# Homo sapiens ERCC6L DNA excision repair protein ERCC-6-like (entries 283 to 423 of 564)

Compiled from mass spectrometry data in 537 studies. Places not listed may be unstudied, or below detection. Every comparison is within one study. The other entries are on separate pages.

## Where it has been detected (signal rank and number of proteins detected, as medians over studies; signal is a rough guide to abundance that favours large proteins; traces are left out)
- TT cells; rank 4600 of 8100 (1 study)
- KG-1a cells; rank 4000 of 6000 (1 study)
- OCI-AML5 cells; rank 4000 of 5900 (1 study)
- gastric cancer cell lines; rank 4600 of 7500 (1 study)
- iPSC-derived cardiomyocytes; rank 5500 of 11000 (1 study)
- OV231 cells; rank 4500 of 7200 (1 study)
- CD8+ CAR-T cells; rank 4300 of 6400 (1 study)
- kidney endothelial cells; rank 5000 of 8500 (1 study)
- SK-MEL-2 cells; rank 4400 of 6600 (1 study)
- proximal tubular epithelial cells; rank 4400 of 6400 (1 study)
- H460 cells; rank 4500 of 6500 (1 study)
- iPSC-derived microglia; rank 4500 of 6500 (1 study)
- MEG-01 cells; rank 4800 of 7400 (1 study)
- iPSC-derived astrocytes (Homo sapiens with JC polyomavirus); rank 4900 of 7600 (1 study)
- HUVEC; rank 5200 of 8500 (3 studies, 4400 to 5700)
- lentoid bodies; rank 5300 of 8700 (1 study)
- lung endothelial cells; rank 5400 of 8500 (1 study)
- melanoma cells; rank 5200 of 7400 (1 study)
- liver endothelial cells; rank 5900 of 8400 (1 study)
- NCI-H660 cells; rank 6300 of 9500 (1 study)
- head and neck squamous cell carcinoma tumor; rank 6200 of 9200 (1 study)
- kidney tubular epithelial cells; rank 6300 of 9200 (1 study)
- Merkel cell carcinoma xenograft tumor (Homo sapiens with Mus musculus); rank 7400 of 11000 (1 study)

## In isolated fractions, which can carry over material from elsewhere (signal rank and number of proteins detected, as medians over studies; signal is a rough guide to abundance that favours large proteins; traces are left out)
- fibroblasts, cytosol; rank 590 of 6100 (1 study)
- fibroblasts, cytosol (Homo sapiens with Murine respirovirus); rank 640 of 5900 (1 study)
- U2OS cells, mitochondria; rank 420 of 2100 (1 study)
- 16HBE14o- cells, microvesicles; rank 600 of 3800 (1 study)
- RPE1 cells, chromatin; rank 780 of 4600 (1 study)
- 16HBE14o- cells, microvesicles (Homo sapiens with Mycobacteroides abscessus); rank 1200 of 4500 (1 study)
- Jurkat cells, extracellular vesicles; rank 1300 of 4600 (1 study)
- Huh7 cells, cytoplasm; rank 1600 of 5700 (1 study)
- fibroblasts, organelles (Homo sapiens with Murine respirovirus); rank 1900 of 6700 (1 study)
- HEK293T cells, microsomes; rank 1900 of 6400 (1 study)

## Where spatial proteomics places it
- actin cytoskeleton, cytosol (UniProt gives chromosome and centromere); HEK293 cells
- nucleus; U2OS cells
- chromatin; CFBE41o- cells

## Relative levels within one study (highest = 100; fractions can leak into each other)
- HCC1143 cells 100, SUM149PT cells 89, CAL-51 cells 83, BT-20 cells 74, down to HCC1419 cells 55
- HCC2157 cells 100, BT-549 cells 86, MDA-MB-231 cells 85, MDA-MB-453 cells 68, down to SUM185PE cells 43
- induced pluripotent stem cells 100, embryoid bodies 82, foreskin fibroblasts 53
- embryonic stem cells 100, embryoid bodies 54, foreskin fibroblasts 42
- U-937 cells 100, ML-2 cells 42, UT-7 cells 31, PLB-985 cells 31, down to RS4;11 cells 4
- SH-4 cells 100, RPMI-7951 cells 79, SK-MEL-1 cells 51, G-361 cells 35, down to SK-MEL-3 cells 21
- KYSE-270 cells 100, COR-L24 cells 69, TT cells 25, SU.86.86 cells 2
- HLE cells 100, PH5CH hepatocytes 96, HLF cells 92, PLC/PRF/5 cells 79, down to HepG2 cells 10
- NCI-H2030 cells 100, NCI-H1975 cells 84, BLM cells 75, LPS141 cells 50, down to K562 cells 28
- MIA PaCa-2 cells 100, Panc 10.05 cells 100, PANC-1 cells 83, HPAC cells 36, down to SW1990 cells 30
- A549 cells 100, HEK293 cells 85, U2OS cells 56, K562 cells 52, down to LNCaP cells 2
- PH5CH-LTm cells 100, HLE cells 97, PH5CM-LTb1 cells 96, PH5CH cells 93, down to HepG2 cells 10
- fractions of MDA-MB-231 cells: blebbisomes 100, motile vesicles 99, small extracellular vesicles 88, large extracellular vesicles 29

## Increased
- EBV infection (4 days) vs uninfected [primary B cells isolated from human peripheral blood and cultured]: 10x (n=3)
- EBV infection (7 days) vs uninfected [primary B cells isolated from human peripheral blood and cultured]: 11x (n=3)
- EBV infection (14 days) vs uninfected [primary B cells isolated from human peripheral blood and cultured]: 8.4x (n=3)
- EBV infection (28 days) vs uninfected [primary B cells isolated from human peripheral blood and cultured]: 7.9x (n=3)
- SARS-CoV-2 infection (24 h) vs mock [human Calu-3 cells]: 1.4x (n=3)
- BRG1 knockout after 8 months vs early time point [human HCT116 colorectal cancer cells]: 1.4x (n=2)
- SARS-CoV infection (48 h) vs mock [human Huh7 hepatoma cells]: 1.5x (n=3)
- iPSC 201B7 vs parental dermal fibroblasts [human induced pluripotent stem cells 201B7 vs human dermal fibroblasts HDF1388 in culture]: 5.1x (n=3)
- passage 0 vs day 17 of differentiation [human induced pluripotent stem cells differentiated into keratinocytes in culture]: 1.9x (n=5)
- chronic BRAF-inhibitor resistant vs parental, both DMSO-treated [human K029A melanoma cells]: 1.5x (n=3)
- LNCaP prostate cancer cells vs benign RWPE-1 cells, both in MEM [human LNCaP prostate cancer cells vs human RWPE-1 benign prostate epithelial cells]: 1.6x (n=3)
- squamous cell carcinoma vs adenocarcinoma [early-stage non-small cell lung cancer tumours]: 1.5x (n=32)
- large cell carcinoma vs adenocarcinoma [early-stage non-small cell lung cancer tumours]: 1.5x (n=22)
- large cell neuroendocrine carcinoma vs adenocarcinoma [early-stage non-small cell lung cancer tumours]: 1.5x (n=10)
- MDA-MB-231 triple-negative breast cancer cells vs non-tumorigenic MCF-10A cells [human MDA-MB-231 breast cancer cells vs human MCF-10A breast epithelial cells]: 3x (n=9)
- radioresistant vs parental (radiosensitive) [human MDA-MB-231 triple-negative breast cancer cells]: 1.5x (n=3)
- PC3 prostate cancer cells vs benign RWPE-1 cells, both in MEM [human PC3 prostate cancer cells vs human RWPE-1 benign prostate epithelial cells]: 2.7x (n=3)
- signet ring carcinoma cells vs non-cancerous epithelial cells [laser-microdissected cells from formalin-fixed prostate tissue of a patient with signet ring cell carcinoma]: quantified only in signet ring cells (n=3)
- JNJ-64619178 plus indisulam (96 h) vs DMSO [human PSN1 pancreatic cancer cells]: 1.5x (n=8)
- CPSF6 knockdown vs non-silencing control, both at 32 °C [human U-2 OS osteosarcoma cells]: 1.5x (n=4)
- 32 °C vs 37 °C in CPSF6 knockdown cells [human U-2 OS osteosarcoma cells]: 2.2x (n=4)

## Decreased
- 6 Gy irradiation (48 h) vs untreated, in PBRM1 knockout cells [human 1BR3-hTERT immortalized fibroblasts]: 1.7x (n=2)
- bleomycin (60 ug/mL, 72 h) vs DMSO control [human A549 lung adenocarcinoma cells]: 2.7x (n=5)
- dexamethasone (1 µM, 48 h) vs untreated [human A549 lung adenocarcinoma cells]: 2x (n=4)
- cisplatin vs dimethylformamide vehicle [human A549 lung carcinoma cells]: 1.7x (n=5)
- doxycycline-induced EWSR1-FLI1 knockdown vs untreated [human A673 Ewing sarcoma cells with doxycycline-inducible EWSR1-FLI1 shRNA]: 2.1x (n=3)
- osteogenic induction for 14 days vs growth medium (day 0), mock control cells [human ASC/TERT1 adipose-derived mesenchymal stem cells carrying an empty vector]: 2.6x (n=3)
- doxycycline-induced EWSR1-FLI1 knockdown vs untreated [human CHLA-10 Ewing sarcoma cells with doxycycline-inducible EWSR1-FLI1 shRNA]: 2.2x (n=3)
- doxycycline-induced EWSR1-ERG knockdown vs untreated [human CHLA-25 Ewing sarcoma cells with doxycycline-inducible EWSR1-ERG shRNA]: 1.7x (n=3)
- cortical organoids (IDMA medium) vs undifferentiated iPSCs [10-week cortical organoids differentiated from human induced pluripotent stem cells vs human induced pluripotent stem cells (UCLiOO017-A-1 line)]: quantified only in iPSC (n=3)
- covalent PIN1 inhibitor CL41 vs DMSO [cultured human cells]: 1.4x (n=2)
- 14 days of differentiation (PBS) vs undifferentiated [human neural stem cells differentiated in culture for 14 days vs human neural stem cells in culture]: 1.8x (n=3)
- embryoid body differentiation vs undifferentiated stem cells [embryoid bodies differentiated from human H9 embryonic stem cells vs human H9 embryonic stem cells]: 1.5x (n=3)
- embryoid body differentiation vs undifferentiated stem cells [embryoid bodies differentiated from human HS980 embryonic stem cells vs human HS980 embryonic stem cells]: 1.9x (n=3)
- doxycycline-induced EWSR1-FLI1 knockdown vs untreated [human EW-22 Ewing sarcoma cells with doxycycline-inducible EWSR1-FLI1 shRNA]: 3.4x (n=3)
- doxycycline-induced EWSR1-FLI1 knockdown vs untreated [human EW-7 Ewing sarcoma cells with doxycycline-inducible EWSR1-FLI1 shRNA]: 1.8x (n=3)
- YRDC knockdown vs control knockdown, both in high threonine medium [human GSC456 glioblastoma stem cells]: 1.8x (n=4)
- gefitinib-resistant HCC827/GR vs parental HCC827 [human HCC827 lung adenocarcinoma cells]: 2.6x (n=3)
- miR-195-5p mimic vs negative control mimic [human HCT116 colorectal cancer cells]: 1.9x (n=3)
- miR-497-5p mimic vs negative control mimic [human HCT116 colorectal cancer cells]: 2.2x (n=3)
- NDUFA8 knockout vs wild type [human HEK293T cells]: 1.9x (n=3)
- MG132 vs DMSO in complete medium [human HEK293T cells]: 1.5x (n=4)
- MG132 vs DMSO in cysteine-free medium [human HEK293T cells]: 2.6x (n=4)
- day 11 vs day 7 of culture [human hematopoietic stem cells cultured ex vivo]: quantified only in Day 7 (n=4)
- miR-940 overexpression vs control pre-miR transfection [human HT-1080 fibrosarcoma cells]: 2.8x (n=4)
- PHD2 and GSTP1 double knockout vs control [human HT29 colorectal cancer cells]: 2.5x (n=3)
- replicative senescent vs proliferative [NP-40-insoluble fraction of human IMR90 lung fibroblasts]: 1.6x (n=4)
- replicative senescent vs proliferative, both ATP-supplemented [NP-40-insoluble fraction of human IMR90 lung fibroblasts]: 1.6x (n=4)
- replicative senescent vs proliferative [NP-40-soluble fraction of human IMR90 lung fibroblasts]: 1.7x (n=4)
- replicative senescent vs proliferative, both ATP-supplemented [NP-40-soluble fraction of human IMR90 lung fibroblasts]: 1.7x (n=4)
- replicative senescent vs proliferative [total lysate of human IMR90 lung fibroblasts]: 1.8x (n=4)
- Inflachromene (5 days) vs untreated [proliferative early-passage human IMR90 lung fibroblasts]: 8.9x (n=3)
- DMAG-17 (3 days) vs untreated [proliferative early-passage human IMR90 lung fibroblasts]: 1.6x (n=3)
- serum starvation (0.01% FBS, 1 day) vs complete medium [proliferative early-passage human IMR90 lung fibroblasts]: 3.3x (n=3)
- Ngn2-induced neurons (18 days) vs hiPSCs [human hiPSC-derived Ngn2-induced neurons vs human hiPSCs]: 22x (n=2)
- day 1 vs day 0 of neuronal differentiation [H9 human embryonic stem cells differentiating into induced neurons by NGN2 induction]: 1.6x (n=2)
- day 2 vs day 0 of neuronal differentiation [H9 human embryonic stem cells differentiating into induced neurons by NGN2 induction]: 2x (n=2)
- day 4 vs day 0 of neuronal differentiation [H9 human embryonic stem cells differentiating into induced neurons by NGN2 induction]: 3.7x (n=2)
- day 6 vs day 0 of neuronal differentiation [H9 human embryonic stem cells differentiating into induced neurons by NGN2 induction]: 3.9x (n=2); this study has 3 more such comparisons
- 9 days of differentiation vs undifferentiated iPSCs [human iPSC-derived NGN2-induced glial-free excitatory neurons (igNeurons) differentiated from iPSCs]: quantified only in iPSC day 0 (n=3)
- day 40 neurons vs undifferentiated iPSCs [human iPSC-derived NGN2-induced glial-free excitatory neurons (igNeurons) differentiated from iPSCs]: quantified only in iPSC day 0 (n=3)
- day 7 of neuronal induction vs undifferentiated iPSCs [human iPSC-derived cells carrying doxycycline-inducible NGN2, cultured feeder-free]: 7.2x (n=3)
- day 14 of neuronal induction vs undifferentiated iPSCs [human iPSC-derived cells carrying doxycycline-inducible NGN2, cultured feeder-free]: 4.6x (n=3)
- day 60 vs day 5 of maturation, cTnC D65A mutant [human iPSC-derived cardiomyocytes]: 5.8x (n=3)
- day 17 of differentiation vs day 0 [human induced pluripotent stem cells differentiated into keratinocytes in culture]: 3.9x (n=5)
- day 14 of neuronal differentiation vs undifferentiated iPSCs [human KOLF2.1J iPSCs differentiated into neurons in culture]: 2.3x (n=5)
- day 21 of neuronal differentiation vs undifferentiated iPSCs [human KOLF2.1J iPSCs differentiated into neurons in culture]: 2.6x (n=5)
- day 28 of neuronal differentiation vs undifferentiated iPSCs [human KOLF2.1J iPSCs differentiated into neurons in culture]: 1.7x (n=5)
- day 5 vs day 0 of doxycycline-induced NGN3 differentiation [human NGN3-inducible iPSC-derived neurons (NGN3m line) differentiated in culture]: 6.8x (n=3)
- day 5 vs day 3 of doxycycline-induced NGN3 differentiation [human NGN3-inducible iPSC-derived neurons (NGN3m line) differentiated in culture]: 4.9x (n=3)
- day 4 of differentiation vs day 0 iPSCs [human Ff-I01 iPSCs differentiated into hepatocyte-like cells in 2D culture]: 2.1x (n=2)
- day 7 of differentiation vs day 0 iPSCs [human Ff-I01 iPSCs differentiated into hepatocyte-like cells in 2D culture]: 4.8x (n=3)
- day 9 of differentiation vs day 0 iPSCs [human Ff-I01 iPSCs differentiated into hepatocyte-like cells in 2D culture]: 5.1x (n=3)
- day 11 of differentiation vs day 0 iPSCs [human Ff-I01 iPSCs differentiated into hepatocyte-like cells in 2D culture]: 7x (n=3); this study has 3 more such comparisons
- apical-out suspension culture vs Matrigel culture, both in differentiation medium for 6 days [human jejunal enteroids derived from adult stem cells]: 9.6x (n=4)
- differentiation day 1 (24 h) vs proliferating myoblasts (day -1) [immortalized human KM155C25 skeletal muscle satellite cells]: 1.3x (n=3)
- differentiation day 2 (48 h) vs proliferating myoblasts (day -1) [immortalized human KM155C25 skeletal muscle satellite cells]: 1.9x (n=3)
- differentiation day 3 (72 h) vs proliferating myoblasts (day -1) [immortalized human KM155C25 skeletal muscle satellite cells]: 2.3x (n=3)
- differentiation day 4 (96 h) vs proliferating myoblasts (day -1) [immortalized human KM155C25 skeletal muscle satellite cells]: 2.5x (n=3)
- 10 nM R1881 vs ethanol vehicle [human LNCaP cells grown in charcoal-stripped serum medium]: 3x (n=3)
- compound T (48 h) vs DMSO [human LNCaP cells]: 1.8x (n=3)
- day 15 of differentiation vs day 0, wild type [human LUHMES cells differentiated towards neurons in culture]: quantified only in WT day 0 (n=3)
- palbociclib (7 days) vs DMSO, in serum-containing medium [human MDA-MB-231 breast cancer cells]: 1.8x (n=2)
- palbociclib (7 days) vs DMSO, serum-free medium for the last 24 h [human MDA-MB-231 breast cancer cells]: 1.6x (n=3)
- wild-type CXCR4 overexpression vs control [human MDA-MB-231 breast cancer cells]: 1.7x (n=3)
- doxycycline-induced CTTN knockdown vs uninduced [Mel-167 circulating melanoma tumor cell line with doxycycline-inducible CTTN shRNA]: 1.8x (n=3)
- doxycycline-induced EWSR1-FLI1 knockdown vs untreated [human MHH-ES-1 Ewing sarcoma cells with doxycycline-inducible EWSR1-FLI1 shRNA]: 2.4x (n=3)
- 100 nM crenolanib vs DMSO control [human MOLM-14 acute myeloid leukemia cells]: 1.3x (n=3)
- crenolanib plus HPI-1 combination vs DMSO control [human MOLM-14 acute myeloid leukemia cells]: 1.5x (n=3)
- 100 nM crenolanib vs DMSO control [extracellular vesicles secreted by human MOLM-14 acute myeloid leukemia cells]: 1.4x (n=3)
- ALKAL2 with lorlatinib vs ALKAL2 alone, 24 h [human NB1 neuroblastoma cells]: 1.5x (n=2)
- IFN-γ (48 h) vs no IFN-γ, both with PTP4A1 siRNA [human NCI-H1944 lung adenocarcinoma cells]: 1.3x (n=3)